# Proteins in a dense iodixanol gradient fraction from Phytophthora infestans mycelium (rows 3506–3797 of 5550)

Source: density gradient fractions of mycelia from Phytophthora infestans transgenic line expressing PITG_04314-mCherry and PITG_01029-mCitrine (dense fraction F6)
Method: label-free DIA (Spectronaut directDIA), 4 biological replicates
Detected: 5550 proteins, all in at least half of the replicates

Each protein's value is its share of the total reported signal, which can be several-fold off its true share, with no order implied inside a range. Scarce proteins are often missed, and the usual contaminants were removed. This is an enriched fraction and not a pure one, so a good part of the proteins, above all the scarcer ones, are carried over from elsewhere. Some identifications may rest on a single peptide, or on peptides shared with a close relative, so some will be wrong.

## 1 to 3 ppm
{"gene name": "PITG_00011", "protein": "conserved hypothetical protein"}
{"gene name": "PITG_00016", "protein": "DNA-binding protein, putative"}
{"gene name": "PITG_00020", "protein": "conserved hypothetical protein"}
{"gene name": "PITG_00023", "protein": "mitoferrin-like protein"}
{"gene name": "PITG_00049", "protein": "conserved hypothetical protein"}
{"gene name": "PITG_00144", "protein": "conserved hypothetical protein"}
{"gene name": "PITG_00158", "protein": "conserved hypothetical protein"}
{"gene name": "PITG_00160", "protein": "conserved hypothetical protein"}
{"gene name": "PITG_00166", "protein": "phosphoserine phosphatase"}
{"gene name": "PITG_00187", "protein": "protein kinase, putative"}
{"gene name": "PITG_00256", "protein": "conserved hypothetical protein"}
{"gene name": "PITG_00274", "protein": "ryanodine-inositol 1,4,5-triphosphate receptor Ca2 channel (RIR-CaC) family protein"}
{"gene name": "PITG_00369", "protein": "conserved hypothetical protein"}
{"gene name": "PITG_00399", "protein": "nuclear ribonuclease Z, putative"}
{"gene name": "PITG_00479", "protein": "conserved hypothetical protein"}
{"gene name": "PITG_00546", "protein": "myosin-like protein"}
{"gene name": "PITG_00550", "protein": "conserved hypothetical protein"}
{"gene name": "PITG_00558", "protein": "tRNA pseudouridine synthase, putative"}
{"gene name": "PITG_00564", "protein": "conserved hypothetical protein"}
{"gene name": "PITG_00661", "protein": "deoxyhypusine synthase, putative"}
{"gene name": "PITG_00704", "protein": "conserved hypothetical protein"}
{"gene name": "PITG_00756", "protein": "carboxypeptidase, putative"}
{"gene name": "PITG_00809", "protein": "M96 mating-specific protein family"}
{"gene name": "PITG_00852", "protein": "conserved hypothetical protein"}
{"gene name": "PITG_00939", "protein": "conserved hypothetical protein"}
{"gene name": "PITG_00952", "protein": "conserved hypothetical protein"}
{"gene name": "PITG_00972", "protein": "mannitol dehydrogenase, putative"}
{"gene name": "PITG_00984", "protein": "serine hydrolase (FSH1), putative"}
{"gene name": "PITG_01310", "protein": "peptidyl-prolyl isomerase FKBP12"}
{"gene name": "PITG_01315", "protein": "conserved hypothetical protein"}
{"gene name": "PITG_01424", "protein": "conserved hypothetical protein"}
{"gene name": "PITG_01456", "protein": "histone acetyltransferase ESA1"}
{"gene name": "PITG_01627", "protein": "alcohol dehydrogenase, putative"}
{"gene name": "PITG_01650", "protein": "conserved hypothetical protein"}
{"gene name": "PITG_01679", "protein": "conserved hypothetical protein"}
{"gene name": "PITG_01714", "protein": "conserved hypothetical protein"}
{"gene name": "PITG_01782", "protein": "conserved hypothetical protein"}
{"gene name": "PITG_01790", "protein": "conserved hypothetical protein"}
{"gene name": "PITG_01855", "protein": "mannosyl-oligosaccharide alpha-1,2-mannosidase, putative"}
{"gene name": "PITG_01957", "protein": "serine/threonine-protein phosphatase 2B catalytic subunit, putative"}
{"gene name": "PITG_01962", "protein": "conserved hypothetical protein"}
{"gene name": "PITG_02027", "protein": "conserved hypothetical protein"}
{"gene name": "PITG_02037", "protein": "conserved hypothetical protein"}
{"gene name": "PITG_02138", "protein": "conserved hypothetical protein"}
{"gene name": "PITG_02144", "protein": "conserved hypothetical protein"}
{"gene name": "PITG_02194", "protein": "conserved hypothetical protein"}
{"gene name": "PITG_02245", "protein": "D-2-hydroxyglutarate dehydrogenase, mitochondrial precursor"}
{"gene name": "PITG_02274", "protein": "peroxisomal trans-2-enoyl-CoA reductase, putative"}
{"gene name": "PITG_02338", "protein": "conserved hypothetical protein"}
{"gene name": "PITG_02348", "protein": "conserved hypothetical protein"}
{"gene name": "PITG_02399", "protein": "conserved hypothetical protein"}
{"gene name": "PITG_02432", "protein": "dolichyl-P-Man:Man(5)GlcNAc(2)-PP-dolichyl mannosyltransferase, putative"}
{"gene name": "PITG_02447", "protein": "conserved hypothetical protein"}
{"gene name": "PITG_02498", "protein": "iron sulfur cluster assembly protein 1, mitochondrial precursor"}
{"gene name": "PITG_02510", "protein": "conserved hypothetical protein"}
{"gene name": "PITG_02529", "protein": "protein kinase, putative"}
{"gene name": "PITG_02540", "protein": "integrator complex subunit, putative"}
{"gene name": "PITG_02663", "protein": "conserved hypothetical protein"}
{"gene name": "PITG_02790", "protein": "conserved hypothetical protein"}
{"gene name": "PITG_03005", "protein": "conserved hypothetical protein"}
{"gene name": "PITG_03040", "protein": "conserved hypothetical protein"}
{"gene name": "PITG_03095", "protein": "carbohydrate-binding protein, putative"}
{"gene name": "PITG_03104", "protein": "conserved hypothetical protein"}
{"gene name": "PITG_03113", "protein": "conserved hypothetical protein"}
{"gene name": "PITG_03144", "protein": "conserved hypothetical protein"}
{"gene name": "PITG_03159", "protein": "conserved hypothetical protein"}
{"gene name": "PITG_03219", "protein": "geranylgeranyl transferase type-2 subunit beta"}
{"gene name": "PITG_03244", "protein": "conserved hypothetical protein"}
{"gene name": "PITG_03298", "protein": "conserved hypothetical protein"}
{"gene name": "PITG_03303", "protein": "conserved hypothetical protein"}
{"gene name": "PITG_03328", "protein": "anaphase-promoting complex subunit, putative"}
{"gene name": "PITG_03373", "protein": "cell division protein ftsZ"}
{"gene name": "PITG_03380", "protein": "conserved hypothetical protein"}
{"gene name": "PITG_03451", "protein": "conserved hypothetical protein"}
{"gene name": "PITG_03472", "protein": "callose synthase, putative"}
{"gene name": "PITG_03481", "protein": "conserved hypothetical protein"}
{"gene name": "PITG_03576", "protein": "RNA (guanine-9-)-methyltransferase domain-containing protein, putative"}
{"gene name": "PITG_03586", "protein": "trafficking protein particle complex subunit, putative"}
{"gene name": "PITG_03606", "protein": "conserved oligomeric Golgi complex subunit, putative"}
{"gene name": "PITG_03721", "protein": "pyruvate, phosphate dikinase, putative"}
{"gene name": "PITG_03784", "protein": "conserved hypothetical protein"}
{"gene name": "PITG_03790", "protein": "conserved hypothetical protein"}
{"gene name": "PITG_03792", "protein": "2,3-bisphosphoglycerate-independent phosphoglycerate mutase, putative"}
{"gene name": "PITG_03843", "protein": "conserved hypothetical protein"}
{"gene name": "PITG_03915", "protein": "glutamyl-tRNA(Gln) amidotransferase subunit, putative"}
{"gene name": "PITG_03978", "protein": "transcription initiation factor TFIID subunit 6, putative"}
{"gene name": "PITG_04468", "protein": "Mitochondrial Carrier (MC) Family"}
{"gene name": "PITG_04575", "protein": "conserved hypothetical protein"}
{"gene name": "PITG_04614", "protein": "DNA ligase, putative"}
{"gene name": "PITG_04691", "protein": "pyridine nucleotide-disulphide oxidoreductase, putative"}
{"gene name": "PITG_04695", "protein": "conserved hypothetical protein"}
{"gene name": "PITG_04756", "protein": "conserved hypothetical protein"}
{"gene name": "PITG_04935", "protein": "calcineurin-like phosphoesterase, putative"}
{"gene name": "PITG_04941", "protein": "RNA polymerase II subunit A C-terminal domain phosphatase, putative"}
{"gene name": "PITG_05010", "protein": "conserved hypothetical protein"}
{"gene name": "PITG_05112", "protein": "protein kinase, putative"}
{"gene name": "PITG_05195", "protein": "conserved hypothetical protein"}
{"gene name": "PITG_05239", "protein": "conserved hypothetical protein"}
{"gene name": "PITG_05295", "protein": "conserved hypothetical protein"}
{"gene name": "PITG_05323", "protein": "conserved hypothetical protein"}
{"gene name": "PITG_05383", "protein": "conserved hypothetical protein"}
{"gene name": "PITG_05496", "protein": "augmenter of liver regeneration"}
{"gene name": "PITG_05523", "protein": "ubiquitin-specific protease, putative"}
{"gene name": "PITG_05591", "protein": "conserved hypothetical protein"}
{"gene name": "PITG_05623", "protein": "conserved hypothetical protein"}
{"gene name": "PITG_05632", "protein": "conserved hypothetical protein"}
{"gene name": "PITG_05634", "protein": "hypothetical protein"}
{"gene name": "PITG_05637", "protein": "S-adenosylmethionine mitochondrial carrier protein, putative"}
{"gene name": "PITG_05666", "protein": "small nuclear ribonucleoprotein E"}
{"gene name": "PITG_06011", "protein": "3'(2'),5'-bisphosphate nucleotidase, putative"}
{"gene name": "PITG_06050", "protein": "Crinkler (CRN) family protein"}
{"gene name": "PITG_06184", "protein": "conserved hypothetical protein"}
{"gene name": "PITG_06255", "protein": "conserved hypothetical protein"}
{"gene name": "PITG_06355", "protein": "conserved hypothetical protein"}
{"gene name": "PITG_06376", "protein": "guanine nucleotide-binding protein G(I)/G(S)/G(T) subunit beta, putative"}
{"gene name": "PITG_06383", "protein": "conserved hypothetical protein"}
{"gene name": "PITG_06556", "protein": "transmembrane protein, putative"}
{"gene name": "PITG_06558", "protein": "conserved hypothetical protein"}
{"gene name": "PITG_06692", "protein": "serine protease family S09X, putative"}
{"gene name": "PITG_06716", "protein": "tafazzin-like protein"}
{"gene name": "PITG_06788", "protein": "exoglucanase 1 precursor"}
{"gene name": "PITG_06794", "protein": "putative methyltransferase METT10D"}
{"gene name": "PITG_06849", "protein": "conserved hypothetical protein"}
{"gene name": "PITG_06876", "protein": "putative dolichyl-phosphate beta-glucosyltransferase"}
{"gene name": "PITG_06890", "protein": "peptidase, putative"}
{"gene name": "PITG_06948", "protein": "ubiquitin-conjugating enzyme E2, putative"}
{"gene name": "PITG_07104", "protein": "ADP-ribosylation factor GTPase-activating protein, putative"}
{"gene name": "PITG_07155", "protein": "conserved hypothetical protein"}
{"gene name": "PITG_07171", "protein": "calcineurin-like phosphoesterase, putative"}
{"gene name": "PITG_07483", "protein": "conserved hypothetical protein"}
{"gene name": "PITG_07730", "protein": "conserved hypothetical protein"}
{"gene name": "PITG_07847", "protein": "conserved hypothetical protein"}
{"gene name": "PITG_07852", "protein": "conserved hypothetical protein"}
{"gene name": "PITG_07902", "protein": "chromodomain protein, putative"}
{"gene name": "PITG_07925", "protein": "exportin-5-like protein"}
{"gene name": "PITG_08028", "protein": "cohesin subunit, putative"}
{"gene name": "PITG_08040", "protein": "conserved hypothetical protein"}
{"gene name": "PITG_08129", "protein": "folic acid synthesis protein fol1, putative"}
{"gene name": "PITG_08181", "protein": "conserved hypothetical protein"}
{"gene name": "PITG_08198", "protein": "conserved hypothetical protein"}
{"gene name": "PITG_08309", "protein": "myosin-like protein"}
{"gene name": "PITG_08328", "protein": "ubiquitin-conjugating enzyme E2, putative"}
{"gene name": "PITG_08351", "protein": "conserved hypothetical protein"}
{"gene name": "PITG_08381", "protein": "conserved hypothetical protein"}
{"gene name": "PITG_08410", "protein": "conserved hypothetical protein"}
{"gene name": "PITG_08455", "protein": "conserved hypothetical protein"}
{"gene name": "PITG_08626", "protein": "conserved hypothetical protein"}
{"gene name": "PITG_08640", "protein": "phosphatidylinositol kinase (PIK-G3)"}
{"gene name": "PITG_08669", "protein": "3-methyl-2-oxobutanoate hydroxymethyltransferase"}
{"gene name": "PITG_08672", "protein": "conserved hypothetical protein"}
{"gene name": "PITG_08776", "protein": "conserved hypothetical protein"}
{"gene name": "PITG_08867", "protein": "mannitol dehydrogenase, putative"}
{"gene name": "PITG_08980", "protein": "conserved hypothetical protein"}
{"gene name": "PITG_08993", "protein": "conserved hypothetical protein"}
{"gene name": "PITG_09089", "protein": "exportin-6-like protein"}
{"gene name": "PITG_09144", "protein": "conserved hypothetical protein"}
{"gene name": "PITG_09452", "protein": "MMP37-like protein"}
{"gene name": "PITG_09548", "protein": "syntaxin-like protein"}
{"gene name": "PITG_09666", "protein": "conserved hypothetical protein"}
{"gene name": "PITG_09707", "protein": "mitochondrial import inner membrane translocase subunit Tim17, putative"}
{"gene name": "PITG_09751", "protein": "GPI mannosyltransferase 4, putative"}
{"gene name": "PITG_09815", "protein": "anthranilate synthase component 2, putative"}
{"gene name": "PITG_09891", "protein": "conserved hypothetical protein"}
{"gene name": "PITG_09898", "protein": "ras-like protein"}
{"gene name": "PITG_09920", "protein": "conserved hypothetical protein"}
{"gene name": "PITG_10020", "protein": "glucosidase 2 subunit beta-like protein"}
{"gene name": "PITG_10045", "protein": "ser/thr kinase"}
{"gene name": "PITG_10164", "protein": "NAD-dependent histone deacetylase sir2-like protein"}
{"gene name": "PITG_10240", "protein": "pirin, putative"}
{"gene name": "PITG_10285", "protein": "conserved hypothetical protein"}
{"gene name": "PITG_10387", "protein": "conserved hypothetical protein"}
{"gene name": "PITG_10399", "protein": "glycoside hydrolase, putative"}
{"gene name": "PITG_10451", "protein": "conserved hypothetical protein"}
{"gene name": "PITG_10593", "protein": "conserved hypothetical protein"}
{"gene name": "PITG_10765", "protein": "beta-glucan synthesis-associated protein, putative"}
{"gene name": "PITG_10888", "protein": "Resistance-Nodulation-Cell Division (RND) Superfamily"}
{"gene name": "PITG_10990", "protein": "farnesyl pyrophosphate synthetase"}
{"gene name": "PITG_11179", "protein": "conserved hypothetical protein"}
{"gene name": "PITG_11189", "protein": "phosphoenolpyruvate carboxykinase"}
{"gene name": "PITG_11229", "protein": "aldehyde dehydrogenase, putative"}
{"gene name": "PITG_11291", "protein": "conserved hypothetical protein"}
{"gene name": "PITG_11464", "protein": "pairing protein 2 family protein"}
{"gene name": "PITG_11765", "protein": "conserved hypothetical protein"}
{"gene name": "PITG_11886", "protein": "ubiquitin family protein, putative"}
{"gene name": "PITG_11889", "protein": "putative GPI-anchored serine-threonine rich hypothetical protein"}
{"gene name": "PITG_12057", "protein": "RXLR effector family protein, putative"}
{"gene name": "PITG_12074", "protein": "Crinkler (CRN) family protein"}
{"gene name": "PITG_12100", "protein": "conserved hypothetical protein"}
{"gene name": "PITG_12182", "protein": "conserved hypothetical protein"}
{"gene name": "PITG_12256", "protein": "anoctamin-like protein"}
{"gene name": "PITG_12356", "protein": "conserved hypothetical protein"}
{"gene name": "PITG_12494", "protein": "transmembrane protein, putative"}
{"gene name": "PITG_12692", "protein": "conserved hypothetical protein"}
{"gene name": "PITG_12811", "protein": "conserved hypothetical protein"}
{"gene name": "PITG_13074", "protein": "cysteine protease family C01A, putative"}
{"gene name": "PITG_13102", "protein": "fimbrin-like protein"}
{"gene name": "PITG_13147", "protein": "anaphase-promoting complex subunit 5, putative"}
{"gene name": "PITG_13496", "protein": "elicitor-like transglutaminase, putative"}
{"gene name": "PITG_13527", "protein": "conserved hypothetical protein"}
{"gene name": "PITG_13665", "protein": "conserved hypothetical protein"}
{"gene name": "PITG_13669", "protein": "serine/threonine protein kinase"}
{"gene name": "PITG_13738", "protein": "conserved hypothetical protein"}
{"gene name": "PITG_13763", "protein": "flavodoxin-like protein"}
{"gene name": "PITG_13775", "protein": "phosphatidylinositol kinase (PIK-J)"}
{"gene name": "PITG_13852", "protein": "conserved hypothetical protein"}
{"gene name": "PITG_13853", "protein": "conserved hypothetical protein"}
{"gene name": "PITG_13992", "protein": "conserved hypothetical protein"}
{"gene name": "PITG_14005", "protein": "conserved hypothetical protein"}
{"gene name": "PITG_14014", "protein": "ATP-binding Cassette (ABC) Superfamily"}
{"gene name": "PITG_14042", "protein": "CRN domain-containing protein-containing protein"}
{"gene name": "PITG_14047", "protein": "conserved hypothetical protein"}
{"gene name": "PITG_14141", "protein": "1,3-beta-glucanosyltransferase, putative"}
{"gene name": "PITG_14285", "protein": "vesicle-associated membrane protein, putative"}
{"gene name": "PITG_14309", "protein": "Crinkler (CRN) family protein"}
{"gene name": "PITG_14473", "protein": "conserved hypothetical protein"}
{"gene name": "PITG_14478", "protein": "NmrA-like family protein, putative"}
{"gene name": "PITG_14578", "protein": "phosducin-like protein"}
{"gene name": "PITG_14593", "protein": "conserved hypothetical protein"}
{"gene name": "PITG_14602", "protein": "conserved hypothetical protein"}
{"gene name": "PITG_14701", "protein": "conserved hypothetical protein"}
{"gene name": "PITG_14757", "protein": "conserved hypothetical protein"}
{"gene name": "PITG_14833", "protein": "conserved hypothetical protein"}
{"gene name": "PITG_14836", "protein": "conserved hypothetical protein"}
{"gene name": "PITG_15329", "protein": "conserved hypothetical protein"}
{"gene name": "PITG_15394", "protein": "serine protease family S33, putative"}
{"gene name": "PITG_15503", "protein": "conserved hypothetical protein"}
{"gene name": "PITG_15567", "protein": "conserved hypothetical protein"}
{"gene name": "PITG_15686", "protein": "conserved hypothetical protein"}
{"gene name": "PITG_15831", "protein": "5-formyltetrahydrofolate cyclo-ligase, putative"}
{"gene name": "PITG_16006", "protein": "conserved hypothetical protein"}
{"gene name": "PITG_16018", "protein": "deoxyribose-phosphate aldolase"}
{"gene name": "PITG_16052", "protein": "animal inward rectifier K channel (IRK-C) family protein"}
{"gene name": "PITG_16114", "protein": "myb-like DNA-binding protein, putative"}
{"gene name": "PITG_16121", "protein": "conserved hypothetical protein"}
{"gene name": "PITG_16212", "protein": "conserved hypothetical protein"}
{"gene name": "PITG_16312", "protein": "vacuolar protein sorting-associated protein 53"}
{"gene name": "PITG_16316", "protein": "conserved hypothetical protein"}
{"gene name": "PITG_16331", "protein": "conserved hypothetical protein"}
{"gene name": "PITG_16337", "protein": "ribosomal RNA methyltransferase, putative"}
{"gene name": "PITG_16338", "protein": "conserved hypothetical protein"}
{"gene name": "PITG_16546", "protein": "conserved hypothetical protein"}
{"gene name": "PITG_16562", "protein": "conserved hypothetical protein"}
{"gene name": "PITG_16658", "protein": "DNA-directed RNA polymerases I and III 40 kDa polypeptide"}
{"gene name": "PITG_16698", "protein": "DNA polymerase alpha/epsilon subunit B, putative"}
{"gene name": "PITG_16705", "protein": "secreted RxLR effector peptide protein, putative"}
{"gene name": "PITG_16969", "protein": "conserved oligomeric Golgi complex subunit, putative"}
{"gene name": "PITG_16984", "protein": "cellulose synthase 4"}
{"gene name": "PITG_17005", "protein": "conserved hypothetical protein"}
{"gene name": "PITG_17106", "protein": "conserved hypothetical protein"}
{"gene name": "PITG_17170", "protein": "peptidyl-tRNA hydrolase, putative"}
{"gene name": "PITG_17172", "protein": "2-dehydro-3-deoxyphosphooctonate aldolase"}
{"gene name": "PITG_17326", "protein": "conserved hypothetical protein"}
{"gene name": "PITG_17479", "protein": "conserved hypothetical protein"}
{"gene name": "PITG_17723", "protein": "conserved hypothetical protein"}
{"gene name": "PITG_17788", "protein": "coiled-coil domain-containing protein 94"}
{"gene name": "PITG_17814", "protein": "conserved hypothetical protein"}
{"gene name": "PITG_17882", "protein": "regulator of chromosome condensation (RCC1)-like protein"}
{"gene name": "PITG_18070", "protein": "phospholipase, putative"}
{"gene name": "PITG_18171", "protein": "mitochondrial 2-oxoglutarate/malate carrier protein, putative"}
{"gene name": "PITG_18327", "protein": "aminotransferase, putative"}
{"gene name": "PITG_18452", "protein": "thioredoxin reductase 1"}
{"gene name": "PITG_18475", "protein": "conserved hypothetical protein"}
{"gene name": "PITG_18963", "protein": "conserved hypothetical protein"}
{"gene name": "PITG_19022", "protein": "conserved hypothetical protein"}
{"gene name": "PITG_19036", "protein": "serine/threonine-protein phosphatase ppe1"}
{"gene name": "PITG_19124", "protein": "endoplasmic reticulum-Golgi intermediate compartment protein, putative"}
{"gene name": "PITG_19200", "protein": "geranylgeranyl transferase, putative"}
{"gene name": "PITG_19212", "protein": "tubulin/FtsZ family protein, putative"}
{"gene name": "PITG_19219", "protein": "conserved hypothetical protein"}
{"gene name": "PITG_19772", "protein": "hypothetical protein"}
{"gene name": "PITG_20157", "protein": "Axonemal Inner Arm I1 Intermediate Chain Dynein"}
{"gene name": "PITG_20195", "protein": "transcription factor Dp-1"}
{"gene name": "PITG_20206", "protein": "ADP-ribosylation factor family"}
{"gene name": "PITG_20272", "protein": "methylenetetrahydrofolate reductase, putative"}
{"gene name": "PITG_20296", "protein": "ATP-dependent Clp protease ATP-binding subunit clpX, putative"}
{"gene name": "PITG_20611", "protein": "nucleoporin-like protein"}
{"gene name": "PITG_20746", "protein": "protein enhancer of rudimentary"}
{"gene name": "PITG_20927", "protein": "trehalose-phosphatase, putative"}
{"gene name": "PITG_21014", "protein": "conserved hypothetical protein"}
{"gene name": "PITG_21172", "protein": "protein phosphatase 1E, putative"}
{"gene name": "PITG_21214", "protein": "hydroxymethylglutaryl-CoA synthase"}
{"gene name": "PITG_21222", "protein": "conserved hypothetical protein"}
{"gene name": "PITG_21272", "protein": "conserved hypothetical protein"}
{"gene name": "PITG_21597", "protein": "conserved hypothetical protein"}
{"gene name": "PITG_21720", "protein": "conserved hypothetical protein"}
{"gene name": "PITG_21727", "protein": "conserved hypothetical protein"}
{"gene name": "PITG_21929", "protein": "conserved hypothetical protein"}
{"gene name": "PITG_22057", "protein": "conserved hypothetical protein"}
{"gene name": "PITG_22122", "protein": "conserved hypothetical protein"}
{"gene name": "PITG_22541", "protein": "60S ribosomal export protein NMD3, putative"}
{"gene name": "PITG_22763", "protein": "conserved oligomeric Golgi complex subunit, putative"}
{"gene name": "PITG_23204", "protein": "ubiquitin-activating enzyme (E1), putative"}